HCFC1, Host cell factor C1, Bos taurus

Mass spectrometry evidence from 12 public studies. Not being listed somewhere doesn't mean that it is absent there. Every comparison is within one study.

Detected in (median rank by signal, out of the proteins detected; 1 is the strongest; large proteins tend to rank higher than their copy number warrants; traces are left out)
milk somatic cells; rank 550 of 1500 (1 study)
MDBK cells (Bos taurus with Caprine alphaherpesvirus 1); rank 940 of 3100 (1 study)
arcuate nucleus; rank 1100 of 4300 (1 study)
MDBK cells; rank 940 of 3100 (1 study)
testis; rank 1100 of 4400 (1 study)
peripheral blood lymphocytes; rank 850 of 1900 (1 study)
anterior pituitary; rank 1300 of 3800 (1 study)
granulosa cells; rank 1800 of 4100 (1 study)
rumen epithelium; rank 1700 of 3000 (1 study)
myoblasts; rank 2300 of 4800 (1 study)
submandibular gland; rank 2100 of 3100 (1 study)
kidney; rank 3400 of 5200 (1 study)

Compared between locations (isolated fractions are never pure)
Bos taurus decellularized extracellular matrix; ovarian cortex vs ovarian medulla: 1.6-fold higher (n=10)